# TG 18:1_20:2_22:5

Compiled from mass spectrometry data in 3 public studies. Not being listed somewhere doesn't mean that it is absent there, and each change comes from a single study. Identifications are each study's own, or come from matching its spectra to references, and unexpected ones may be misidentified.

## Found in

• whole body (Haemonchus contortus) | 1 study
• MIA PaCa-2 cells (Homo sapiens) | 1 study
• mPDAC1 cells (Mus musculus) | 1 study
• pancreatic cancer cells (Mus musculus) | 1 study

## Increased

• mouse pancreatic ductal adenocarcinoma mPDAC1 cells cultured in RPMI; alpha-eleostearic acid (50 uM, 24 h) vs vehicle, in RPMI: 9.7× (n=3)
• mouse pancreatic ductal adenocarcinoma mPDAC1 cells cultured in tumor interstitial fluid medium (TIFM); alpha-eleostearic acid (50 uM, 24 h) vs vehicle, in TIFM: 12× (n=3)
• mouse pancreatic ductal adenocarcinoma mPDAC1 cells cultured in TIFM supplemented with arginine (1.149 mM); alpha-eleostearic acid (50 uM, 24 h) vs vehicle, in TIFM plus arginine: 8.1× (n=3)
• mouse mPDAC1 pancreatic cancer cells cultured in TIFM (tumor interstitial fluid medium); tung oil-BSA vs fatty acid-free BSA, cells in TIFM: 7.7× (n=3)

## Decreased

• KrasG12D; Trp53-null mouse pancreatic ductal adenocarcinoma cells (mPDAC1) cultured in TIFM supplemented with 1.149 mM arginine vs KrasG12D; Trp53-null mouse pancreatic ductal adenocarcinoma cells (mPDAC1) cultured in TIFM; arginine supplementation (1.149 mM) vs none, in TIFM with lipid-replete serum: 2.5× (n=3)